PBANKA_1235600 adenosylhomocysteinase, putative in Plasmodium berghei

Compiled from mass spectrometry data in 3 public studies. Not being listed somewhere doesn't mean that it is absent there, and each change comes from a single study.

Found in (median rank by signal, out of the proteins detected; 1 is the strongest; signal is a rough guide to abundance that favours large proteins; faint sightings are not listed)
- zygotes | #29 of 1200 (1 study)
- schizonts | #1100 of 1800 (1 study)
- salivary gland (Anopheles gambiae with Plasmodium berghei) | #2000 of 3000 (1 study)

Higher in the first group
- salivary glands of adult female Anopheles gambiae mosquitoes | Plasmodium berghei infection vs uninfected | quantified only in P. berghei infected (n=3)